# Protein composition of decellularized pig mammary matrix (rows 1–317 of 1271)

Pig mammary tissue was decellularized by chemical, mechanical and enzymatic treatments to leave its extracellular matrix (ECM). Such decellularized ECM is a candidate raw material for tissue-specific 3D-bioprinting inks.

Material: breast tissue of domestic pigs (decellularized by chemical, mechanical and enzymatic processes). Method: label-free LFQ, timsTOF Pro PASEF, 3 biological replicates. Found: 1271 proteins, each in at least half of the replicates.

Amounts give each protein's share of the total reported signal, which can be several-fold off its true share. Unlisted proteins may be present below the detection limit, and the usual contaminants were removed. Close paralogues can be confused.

gene	name	share (%)	seen in
COL1A1	Collagen alpha-1(I) chain preproprotein	10	3/3
COL6A3	Collagen type VI alpha 3 chain	6.5	3/3
COL6A2	Collagen type VI alpha 2 chain	5.4	3/3
COL6A1	Uncharacterized protein	5.3	3/3
COL1A2	Collagen type I alpha 2 chain	2.3	3/3
LUM	Lumican	2.2	3/3
COL4A2	Collagen type IV alpha 2 chain	1.9	3/3
ELN	Elastin	1.6	3/3
COL3A1	Collagen type III alpha 1 chain	1.3	3/3
FBN1	Fibrillin-1	1.3	3/3
NNT	Proton-translocating NAD(P)(+) transhydrogenase	1.3	3/3
COL14A1	Collagen type XIV alpha 1 chain	1.2	3/3
TGFBI	Transforming growth factor-beta-induced protein ig-h3	1.2	3/3
ACTG1	Uncharacterized protein	1.1	3/3
CAV1	Caveolin	0.9	3/3
TUBA1B	Tubulin alpha-1B chain	0.86	3/3
FBLN5	Fibulin-5	0.73	3/3
COL12A1	Collagen type XII alpha 1 chain	0.71	3/3
FLNA	Filamin A	0.7	3/3
ALB	Albumin	0.65	3/3
ACTC1	Actin alpha cardiac muscle 1	0.65	3/3
COL6A6	Uncharacterized protein	0.65	3/3
FASN	Beta-ketoacyl-[acyl-carrier-protein] synthase I	0.61	3/3
COL5A1	Collagen type V alpha 1 chain	0.61	3/3
A0A5G2QXT5	Ig-like domain-containing protein	0.6	3/3
VIM	Vimentin	0.6	3/3
FN1	Fibronectin	0.58	3/3
CLDN1	Claudin	0.57	3/3
FGB	Fibrinogen beta chain	0.55	3/3
PFKP	ATP-dependent 6-phosphofructokinase	0.52	3/3
FGA	Fibrinogen alpha chain	0.52	3/3
A0A287B5C1	Uncharacterized protein	0.5	3/3
COL7A1	Uncharacterized protein	0.49	3/3
MYH11	Myosin-11	0.48	3/3
P62802	Histone H4	0.47	3/3
ANXA2	Annexin	0.46	3/3
BGN	Biglycan	0.46	3/3
LAMC1	Laminin subunit gamma 1	0.45	3/3
TUBB	Tubulin beta chain	0.45	3/3
DSP	Desmoplakin	0.44	3/3
DPT	Dermatopontin	0.43	3/3
TUBB4B	Tubulin beta chain	0.42	3/3
COL4A1	Collagen IV NC1 domain-containing protein	0.42	3/3
UNC45A	Unc-45 myosin chaperone A	0.41	3/3
PLIN4	Perilipin 4	0.39	3/3
PLIN1	Perilipin 1	0.38	3/3
HSPG2	Heparan sulfate proteoglycan 2	0.38	3/3
FGG	Fibrinogen gamma chain	0.38	3/3
SPTBN1	Spectrin beta chain	0.37	3/3
ITIH1	Inter-alpha-trypsin inhibitor heavy chain H1	0.36	3/3
LRRFIP1	Uncharacterized protein	0.35	3/3
COL5A2	Collagen type V alpha 2 chain	0.34	3/3
ITGA6	Integrin subunit alpha 6	0.33	3/3
POSTN	Periostin	0.33	3/3
SUGT1	SGT1 homolog, MIS12 kinetochore complex assembly cochaperone	0.32	2/3
LOC100158003	Tubulin alpha chain	0.3	3/3
LOC100622780	Thymopoietin	0.29	3/3
A2M	Uncharacterized protein	0.29	3/3
TNXB	Uncharacterized protein	0.29	3/3
LOX	Protein-lysine 6-oxidase	0.28	3/3
CAVIN1	Caveolae associated protein 1	0.28	3/3
DCN	Decorin	0.27	3/3
DPYSL2	Dihydropyrimidinase-related protein 2	0.26	3/3
HNRNPM	Heterogeneous nuclear ribonucleoprotein M	0.26	3/3
C3	C3-beta-c	0.26	3/3
ANXA5	Annexin	0.25	3/3
H1-3	Histone H2B	0.23	3/3
CFH	Uncharacterized protein	0.23	2/3
LAMB2	Laminin subunit beta 2	0.23	3/3
RAB27B	Small monomeric GTPase	0.22	3/3
A0A287BAB3	Ig-like domain-containing protein	0.22	3/3
A0A287ATT2	Ig-like domain-containing protein	0.22	3/3
MFAP4	Microfibril associated protein 4	0.21	3/3
NID2	Nidogen 2	0.2	3/3
VWF	von Willebrand factor	0.2	3/3
MYH10	Myosin motor domain-containing protein	0.2	3/3
CORO1A	Coronin	0.19	3/3
A0A287A4Y3	Ig-like domain-containing protein	0.18	3/3
PC	Pyruvate carboxylase	0.18	3/3
GAPDH	Glyceraldehyde-3-phosphate dehydrogenase	0.17	3/3
ARFGAP3	ADP ribosylation factor GTPase activating protein 3	0.17	3/3
EEF1A1	Elongation factor 1-alpha	0.17	3/3
EMILIN1	Elastin microfibril interfacer 1	0.17	3/3
LOXL1	Lysyl oxidase homolog	0.16	3/3
HBB	Hemoglobin subunit beta	0.16	3/3
AGPAT1	1-acyl-sn-glycerol-3-phosphate acyltransferase	0.15	3/3
KRT8	Keratin 8	0.15	3/3
ANXA1	Annexin	0.15	3/3
MYO1C	Myosin IC	0.15	3/3
APOA1	Apolipoprotein A-I	0.15	3/3
EHD2	EH domain containing 2	0.15	3/3
ANXA6	Annexin	0.15	3/3
PLEC	Plectin	0.14	3/3
SPTAN1	Spectrin alpha, non-erythrocytic 1	0.14	3/3
A0A286ZNH4	Ig-like domain-containing protein	0.14	3/3
LOC100520329	Amine oxidase	0.14	3/3
AHCYL1	Adenosylhomocysteinase like 1	0.14	2/3
ADIPOQ	Adiponectin	0.14	3/3
PRPF8	Pre-mRNA processing factor 8	0.13	2/3
CLTC	Clathrin heavy chain	0.13	3/3
CD81	Tetraspanin	0.13	2/3
ASPN	Asporin	0.13	3/3
ACACA	Acetyl-CoA carboxylase 1	0.12	3/3
FETUB	Fetuin B	0.12	3/3
RAD21	RAD21 cohesin complex component	0.12	3/3
ABCC1	ATP binding cassette subfamily C member 1	0.12	3/3
TMX4	Thioredoxin related transmembrane protein 4	0.12	2/3
ITIH2	Inter-alpha-trypsin inhibitor heavy chain H2	0.12	3/3
ACLY	ATP-citrate synthase	0.12	3/3
LMNA	Prelamin-A/C	0.11	3/3
ATP5F1B	ATP synthase subunit beta	0.11	3/3
HSPA8	Uncharacterized protein	0.11	3/3
TMEM43	Transmembrane protein 43	0.11	3/3
SF3B2	Splicing factor 3B subunit 2	0.11	2/3
SERPINH1	Collagen-binding protein	0.11	3/3
APOH	Apolipoprotein H	0.11	3/3
CALU	Calumenin	0.11	3/3
SRPX	Uncharacterized protein	0.11	3/3
SNU13	Ribonucloprotein	0.1	3/3
PZP	Uncharacterized protein	0.1	3/3
PRELP	Prolargin	0.1	3/3
WDR82	WD repeat domain 82	0.1	3/3
A0A075B7H9	Ig-like domain-containing protein	0.098	3/3
COL5A3	Collagen type V alpha 3 chain	0.097	3/3
ATP5F1A	ATP synthase subunit alpha	0.096	3/3
ARFGEF1	ADP ribosylation factor guanine nucleotide exchange factor 1	0.095	2/3
LOC110259265	Uncharacterized protein	0.094	2/3
ACADS	Short-chain-specific acyl-CoA dehydrogenase, mitochondrial	0.093	3/3
TMEM19	Ras-related protein Rab-21	0.092	3/3
COL21A1	VWFA domain-containing protein	0.092	3/3
PDIA6	Protein disulfide-isomerase A6	0.091	3/3
NID1	Nidogen 1	0.09	3/3
MYADM	Myeloid associated differentiation marker	0.09	3/3
LAMA4	Uncharacterized protein	0.089	3/3
BLMH	Bleomycin hydrolase	0.089	3/3
IQGAP1	Uncharacterized protein	0.087	3/3
PLD2	Phospholipase	0.087	3/3
LAMC2	Laminin subunit gamma 2	0.086	3/3
HSPA5	78 kDa glucose-regulated protein	0.086	3/3
VCAN	Uncharacterized protein	0.085	3/3
PPA2	Inorganic diphosphatase	0.084	3/3
SUCLG1	Succinate--CoA ligase	0.083	3/3
PON2	Paraoxonase 2	0.082	2/3
TGM2	Transglutaminase 2	0.081	3/3
PREP	Prolyl endopeptidase	0.08	3/3
AMBP	Protein AMBP	0.08	3/3
FBLN2	Uncharacterized protein	0.078	3/3
CYB5B	Cytochrome b5 type B	0.077	3/3
TNS1	Uncharacterized protein	0.076	3/3
TLN1	Talin 1	0.075	3/3
RABEP2	Rab GTPase-binding effector protein 2	0.075	3/3
DYNC1H1	Uncharacterized protein	0.074	3/3
YWHAZ	14-3-3 protein zeta/delta	0.073	3/3
ACSL1	Acyl-CoA synthetase long chain family member 1	0.073	3/3
C4A	C4a anaphylatoxin	0.073	3/3
LAMB3	Laminin subunit beta 3	0.072	3/3
LGALS1	Galectin	0.072	3/3
CAV2	Caveolin-2	0.071	3/3
FKBP11	Peptidylprolyl isomerase	0.071	3/3
MGST3	Microsomal glutathione S-transferase 3	0.071	2/3
SNRPD3	Small nuclear ribonucleoprotein Sm D3	0.071	3/3
GSN	Gelsolin	0.07	3/3
H3-3A	Histone H3.3	0.07	2/3
TF	Serotransferrin	0.07	3/3
HNRNPA1	Helix-destabilizing protein	0.069	3/3
HK1	Hexokinase	0.068	3/3
RAB1A	Ras-related protein Rab-1A	0.067	3/3
LTBP1	Latent transforming growth factor beta binding protein 1	0.066	3/3
HRG	Histidine rich glycoprotein	0.065	3/3
FLNC	Filamin C	0.065	3/3
ILKAP	ILK associated serine/threonine phosphatase	0.065	2/3
ERP29	Endoplasmic reticulum resident protein 29	0.064	3/3
COL18A1	Collagen type XVIII alpha 1 chain	0.063	3/3
HBA	Hemoglobin subunit alpha	0.062	3/3
H2AC20	Histone H2A	0.061	3/3
HNRNPA2B1	Heterogeneous nuclear ribonucleoproteins A2/B1	0.057	3/3
FUS	FUS RNA binding protein	0.057	3/3
ANXA11	Annexin	0.057	3/3
TNC	Tenascin	0.057	3/3
ITIH3	Inter-alpha-trypsin inhibitor heavy chain 3	0.056	3/3
CSN1S1	Alpha-S1-casein	0.056	2/3
LCN2	Lipocalin 2	0.056	3/3
RPL18	60S ribosomal protein L18	0.056	2/3
LAMB1	Laminin subunit beta 1	0.056	3/3
SLC25A6	ADP/ATP translocase	0.056	3/3
RPN2	Dolichyl-diphosphooligosaccharide--protein glycosyltransferase subunit 2	0.056	3/3
PYGL	Alpha-1,4 glucan phosphorylase	0.055	3/3
S100A10	Protein S100-A10	0.055	3/3
UGDH	UDP-glucose 6-dehydrogenase	0.054	3/3
SERPINC1	Antithrombin-III	0.054	3/3
HSPA12A	Heat shock protein family A (Hsp70) member 12A	0.054	2/3
HSPB1	Heat shock protein beta-1	0.054	3/3
MSN	Moesin	0.053	3/3
RTN4	Reticulon	0.053	2/3
A0A286ZYQ7	Ig-like domain-containing protein	0.053	3/3
LDHB	L-lactate dehydrogenase B chain	0.053	3/3
HNRNPD	Heterogeneous nuclear ribonucleoprotein D	0.052	3/3
CDC37	Hsp90 chaperone protein kinase-targeting subunit	0.052	3/3
SUN2	Sad1 and UNC84 domain containing 2	0.052	2/3
TKT	Transketolase	0.052	3/3
STT3A	Dolichyl-diphosphooligosaccharide--protein glycotransferase	0.051	3/3
MYOF	Myoferlin	0.051	3/3
MAPK14	Mitogen-activated protein kinase	0.051	3/3
OGN	Mimecan	0.051	3/3
LAMA3	Laminin subunit alpha 3	0.05	3/3
NAGLU	N-acetyl-alpha-glucosaminidase	0.05	3/3
ACTR1A	Alpha-centractin	0.05	2/3
OLFML1	Olfactomedin-like domain-containing protein	0.049	3/3
HNRNPK	Heterogeneous nuclear ribonucleoprotein K	0.049	3/3
ACTN4	Actinin alpha 4	0.049	3/3
AP2A1	AP-2 complex subunit alpha	0.049	2/3
ENO1	2-phospho-D-glycerate hydro-lyase	0.049	3/3
TPRG1	Tumor protein p63 regulated 1	0.049	2/3
LIPE	Hormone-sensitive lipase	0.049	3/3
EFEMP1	Uncharacterized protein	0.048	3/3
C1QA	Complement C1q subcomponent subunit A	0.048	2/3
HMGB1	High mobility group protein 1	0.047	3/3
RPN1	Dolichyl-diphosphooligosaccharide--protein glycosyltransferase subunit 1	0.047	3/3
MRC1	Mannose receptor C-type 1	0.047	3/3
HSD17B12	Hydroxysteroid 17-beta dehydrogenase 12	0.047	3/3
MYLK	Myosin light chain kinase, smooth muscle	0.046	3/3
SNRPA	U1 small nuclear ribonucleoprotein A	0.046	2/3
RACK1	Small ribosomal subunit protein RACK1	0.046	3/3
RPL12	60S ribosomal protein L12	0.045	3/3
TUBA1A	Tubulin alpha chain	0.045	3/3
DDX3X	RNA helicase	0.045	3/3
SURF4	Surfeit locus protein 4	0.045	3/3
PSME1	Proteasome activator complex subunit 1	0.044	2/3
ALDOC	Fructose-bisphosphate aldolase	0.044	3/3
PGD	6-phosphogluconate dehydrogenase, decarboxylating	0.044	3/3
CLIC1	Chloride intracellular channel protein	0.044	3/3
SRP68	Signal recognition particle 68	0.043	3/3
RETSAT	All-trans-retinol 13,14-reductase	0.042	3/3
LOC110261221	Cytochrome P450 2J2	0.042	3/3
HSP90AA1	Heat shock protein HSP 90-alpha	0.042	3/3
DHX9	DEAH box protein 9	0.042	3/3
NR3C1	Glucocorticoid receptor	0.042	2/3
ITPR3	Inositol 1,4,5-trisphosphate receptor type 3	0.041	2/3
KHSRP	KH-type splicing regulatory protein	0.041	3/3
HNRNPU	Heterogeneous nuclear ribonucleoprotein U	0.041	3/3
FARSA	Phenylalanine--tRNA ligase	0.041	2/3
SYPL1	MARVEL domain-containing protein	0.041	3/3
VCL	Vinculin	0.041	3/3
COL15A1	Collagen type XV alpha 1 chain	0.041	3/3
DDOST	Dolichyl-diphosphooligosaccharide--protein glycosyltransferase 48 kDa subunit	0.041	2/3
SCFD2	Sec1 family domain containing 2	0.04	3/3
PKM	Multifunctional fusion protein	0.04	3/3
PKP3	Plakophilin 3	0.039	3/3
GNB1	G protein subunit beta 1	0.039	3/3
HSD17B4	Hydroxysteroid 17-beta dehydrogenase 4	0.039	3/3
PRDX4	Peroxiredoxin-4	0.039	3/3
SAE1	SUMO1 activating enzyme subunit 1	0.039	3/3
ANXA4	Annexin A4	0.039	3/3
CYB5R3	NADH-cytochrome b5 reductase 3	0.039	3/3
CSN2	Beta-casein	0.039	2/3
A0A287BH28	Ig-like domain-containing protein	0.038	3/3
ELAVL1	ELAV-like protein	0.038	3/3
FLNB	Filamin B	0.038	2/3
CAVIN2	Caveolae associated protein 2	0.038	3/3
ANXA7	Annexin	0.037	3/3
G6PD	Glucose-6-phosphate 1-dehydrogenase	0.037	3/3
H2BC11	Histone H2B	0.037	2/3
MYH9	Myosin heavy chain 9	0.037	3/3
SND1	Staphylococcal nuclease domain-containing protein	0.037	3/3
KRT7	Keratin 7	0.037	3/3
RPL4	60S ribosomal protein L4	0.036	2/3
PLIN2	Perilipin	0.036	3/3
HSP90B1	Endoplasmin	0.036	3/3
DPYSL3	Dihydropyrimidinase like 3	0.036	3/3
VDAC2	Non-selective voltage-gated ion channel VDAC2	0.036	3/3
ARMC10	Armadillo repeat containing 10	0.036	2/3
SAR1A	Small COPII coat GTPase SAR1A	0.036	3/3
SNTB2	Syntrophin beta 2	0.035	2/3
CAPN2	Calcium-activated neutral proteinase 2	0.035	3/3
SERPINA12	SERPIN domain-containing protein	0.035	3/3
GYS1	Glycogen [starch] synthase	0.035	2/3
TBL1XR1	F-box-like/WD repeat-containing protein TBL1XR1 isoform 1	0.035	3/3
UMPS	OMPdecase	0.035	2/3
DAD1	Dolichyl-diphosphooligosaccharide--protein glycosyltransferase subunit DAD1	0.035	3/3
MFAP5	Microfibril associated protein 5	0.034	3/3
ESYT1	Extended synaptotagmin 1	0.034	2/3
HSPD1	60 kDa chaperonin	0.034	3/3
OLFML3	Olfactomedin-like protein 3	0.034	3/3
SMARCA5	SWI/SNF related, matrix associated, actin dependent regulator of chromatin, subfamily a, member 5	0.034	3/3
RPS3	Small ribosomal subunit protein uS3	0.034	3/3
TCP1	CCT-alpha	0.034	3/3
HNRNPH1	Heterogeneous nuclear ribonucleoprotein H1	0.034	3/3
PCBP1	Uncharacterized protein	0.033	3/3
ACAP2	ArfGAP with coiled-coil, ankyrin repeat and PH domains 2	0.033	2/3
STOM	Stomatin	0.033	3/3
COPA	Coatomer subunit alpha	0.033	3/3
MDH2	Malate dehydrogenase, mitochondrial	0.033	3/3
BCL2L13	BCL2 like 13	0.033	2/3
PSMD5	26S proteasome non-ATPase regulatory subunit 5	0.033	3/3
EVPL	Envoplakin	0.033	3/3
MYH14	Myosin heavy chain 14	0.032	3/3
AHSG	Alpha-2-HS-glycoprotein	0.032	3/3
TECR	Very-long-chain enoyl-CoA reductase	0.032	3/3
LOC106504545	SERPIN domain-containing protein	0.032	3/3
ADD3	Adducin 3	0.032	3/3
HNRNPF	Heterogeneous nuclear ribonucleoprotein F	0.032	3/3
BIN1	Bridging integrator 1	0.031	3/3
EMILIN2	Elastin microfibril interfacer 2	0.031	3/3
MARS1	Methionine--tRNA ligase, cytoplasmic	0.031	3/3
SRP72	Signal recognition particle subunit SRP72	0.031	3/3
VCP	15S Mg(2+)-ATPase p97 subunit	0.031	3/3
TUFM	Elongation factor Tu	0.031	3/3
ALDH3A2	Aldehyde dehydrogenase	0.031	3/3
P02554	Tubulin beta chain	0.031	2/3
RPL3	60S ribosomal protein L3	0.031	2/3
RPS9	40S ribosomal protein S9	0.031	2/3
IDH3A	Isocitrate dehydrogenase	0.03	2/3
RAB6A	Uncharacterized protein	0.03	3/3
UBA1	Ubiquitin-activating enzyme E1	0.03	3/3
SEC23A	Protein transport protein SEC23	0.03	3/3
ECM1	Extracellular matrix protein 1	0.029	3/3
ITGB1	Integrin beta-1	0.029	3/3

Collagens dominate the top: type I, VI, IV, III, XIV, XII and V chains. Elastin, fibrillin-1, lumican and TGFBI are also prominent. Residual cellular material remains, including cytoskeletal proteins, the adipocyte lipid-droplet proteins perilipin 1 and 4, histone H4, and desmoplakin and claudin from epithelia.